**Shisa6, Protein shisa-6, Mus musculus**

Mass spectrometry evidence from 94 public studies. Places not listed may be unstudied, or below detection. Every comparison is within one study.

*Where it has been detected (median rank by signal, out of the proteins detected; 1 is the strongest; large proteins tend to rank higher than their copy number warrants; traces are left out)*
cerebrospinal fluid | no. 270 of 1900 (4 studies, 230 to 420)
dentate gyrus | no. 870 of 3800 (2 studies, 740 to 1000)
cerebellum | no. 1400 of 4500 (10 studies, middle half 1200 to 2200)
hippocampus | no. 1500 of 4400 (36 studies, middle half 1300 to 1800)
hippocampal neurons | no. 2200 of 7300 (2 studies, 1400 to 3000)
thalamus | no. 2600 of 8800 (1 study)
Purkinje cells | no. 1600 of 2600 (1 study)
frontal cortex | no. 2100 of 4200 (1 study)
hippocampal CA pyramidal cell layer | no. 2100 of 3800 (1 study)
olfactory bulb | no. 2300 of 3600 (1 study)
brain | no. 3200 of 6000 (19 studies, middle half 2500 to 3800)
cerebral cortex | no. 3500 of 6600 (3 studies, 3200 to 4500)
hypothalamus | no. 3700 of 6800 (2 studies, 2800 to 4600)
cultured hippocampal neurons | no. 3000 of 4400 (1 study)
liver | no. 4300 of 8100 (2 studies, 2000 to 6600)
kidney | no. 4400 of 8200 (2 studies, 2000 to 6800)
striatum | no. 5000 of 7800 (1 study)
hippocampal graft (Homo sapiens with Mus musculus) | no. 5100 of 7600 (1 study)

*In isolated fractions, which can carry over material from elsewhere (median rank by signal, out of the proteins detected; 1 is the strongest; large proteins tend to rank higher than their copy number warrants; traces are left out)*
hippocampus, FACS-sorted mossy fiber synaptosomes | no. 500 of 2400 (1 study)
hippocampus, synaptosomes | no. 1200 of 4800 (3 studies, 700 to 1500)
cerebral cortex, synaptoneurosomes | no. 2200 of 8600 (1 study)

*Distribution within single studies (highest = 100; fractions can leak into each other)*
hippocampus 100, cerebellum 60, cerebral cortex 16
brain 100, liver 34, kidney 30
cerebellum 100, hippocampus 85, septum 60, tectum 28, down to olfactory bulb 15

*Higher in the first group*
4 weeks vs 1 week of age [brain of C57BL/6J mice]: 1.9x (n=9)

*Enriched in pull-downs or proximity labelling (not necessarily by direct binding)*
light irradiation (100 mA) vs no light [biotin-labeled proteins enriched from mouse cerebellum after in vivo photo-proximity labeling with GRID2 nanobody Nb381-DBF and labeling reagent 1]: 2.5x (n=2)
light irradiation (100 mA) vs no light [biotin-labeled proteins enriched from mouse cerebellum after in vivo photo-proximity labeling with GRID2 nanobody Nb381-DBF and labeling reagent 2]: quantified only in light 100 mA (n=2)
light irradiation (50 mA) vs 0 mA [biotin-labeled proteins enriched from mouse cerebellum after in vivo photo-proximity labeling with GRID2 nanobody Nb381-DBF and labeling reagent 2]: 5.6x (n=2)
light irradiation (100 mA) vs no light [biotin-labeled proteins enriched from mouse cerebellum after in vivo photo-proximity labeling with GRID2 nanobody Nb381-DBF and labeling reagent 3 (Hyd-PEG4-dBt)]: 11x (n=2); this study has 2 more such comparisons
PSD95 turboID vs cytosolic turboID [streptavidin pull-downs of biotinylated proteins from mouse cortical neurons]: 9.4x (n=2)
PSD95 intrabody-TurboID vs control TurboID, wild-type mice, 1 month [biotinylated proteins captured from hippocampal CA1 pyramidal neurons of mice]: 10x (n=4)
PSD95 intrabody-TurboID vs control TurboID, AppNL-G-F mice, 1 month [biotinylated proteins captured from hippocampal CA1 pyramidal neurons of mice]: 8.4x (n=4)
PSD95 intrabody-TurboID vs control TurboID, wild-type mice, 6 months [biotinylated proteins captured from hippocampal CA1 pyramidal neurons of mice]: 8x (n=4)
PSD95 intrabody-TurboID vs control TurboID, AppNL-G-F mice, 6 months [biotinylated proteins captured from hippocampal CA1 pyramidal neurons of mice]: 9.2x (n=4); this study has 3 more such comparisons
anti-IgLON5 antibody-induced IgLON5 cluster proximity labeling vs control IgG labeling [primary hippocampal neurons from wild-type neonatal mice cultured to DIV12, biotinylated by antibody-guided proximity labeling]: 3.2x (n=4)
PSD-targeted TurboID vs no TurboID [streptavidin pull-downs from somatosensory cortex of Tlx3-Cre mice (layer 5 IT neurons)]: quantified only in Tlx3 PSD (n=2)
PSD-targeted TurboID vs cytoplasmic TurboID [streptavidin pull-downs from somatosensory cortex of Tlx3-Cre mice (layer 5 IT neurons)]: quantified only in Tlx3 PSD (n=3)
PSD-targeted TurboID vs no TurboID [streptavidin pull-downs from somatosensory cortex of Sim1-Cre mice (layer 5 PT neurons)]: quantified only in Sim1 PSD (n=2)
PSD-targeted TurboID vs cytoplasmic TurboID [streptavidin pull-downs from somatosensory cortex of Sim1-Cre mice (layer 5 PT neurons)]: quantified only in Sim1 PSD (n=3)

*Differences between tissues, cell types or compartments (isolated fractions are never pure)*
isolated brain endothelial cells vs full brain tissue [Mus musculus]: quantified only in Full brain (n=4)
cerebellum vs frontal cortex [Mus musculus]: 5.3x higher (n=8)
dentate gyrus granule cells vs CA pyramidal cells [Mus musculus]: 2.4x lower (n=2)
dorsal spinal cord vs dorsal root ganglia [Mus musculus]: quantified only in Spinal cord (n=6)
hippocampus vs cerebral cortex [Mus musculus]: 10x higher (n=16)
kidney vs brain [Mus musculus]: 3.4x lower (n=2)
liver vs brain [Mus musculus]: 3x lower (n=2)

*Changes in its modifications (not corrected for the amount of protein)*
S242 phosphorylation (Q3UH99): pilocarpine-induced status epilepticus vs mock treatment, both 4 h after, diazepam given to both [hippocampus of adult male C57BL/6N mice]: 1.4x lower (n=4)
S392 phosphorylation (Q3UH99): P301S (PS19) tauopathy model vs wild type [brain (anterior left hemisphere) of mice]: 2.5x higher (n=4)
S398 phosphorylation (Q3UH99): P301S (PS19) tauopathy model vs wild type [brain (anterior left hemisphere) of mice]: 2.5x higher (n=4)
T252 phosphorylation (Q3UH99): pilocarpine-induced status epilepticus vs mock treatment, both 4 h after, diazepam given to both [hippocampus of adult male C57BL/6N mice]: 1.3x lower (n=4)
T263 phosphorylation (Q3UH99): high KCl (56 mM, 5 min) vs low KCl (5.6 mM, 5 min) [cultured hippocampal neurons from mouse embryos (DIV21)]: 1.8x lower (n=4)
T288 phosphorylation (Q3UH99): high KCl (56 mM, 5 min) vs low KCl (5.6 mM, 5 min) [cultured hippocampal neurons from mouse embryos (DIV21)]: 1.6x lower (n=4)
T452 phosphorylation (Q3UH99): high KCl (56 mM, 5 min) vs low KCl (5.6 mM, 5 min) [cultured hippocampal neurons from mouse embryos (DIV21)]: 1.6x lower (n=4)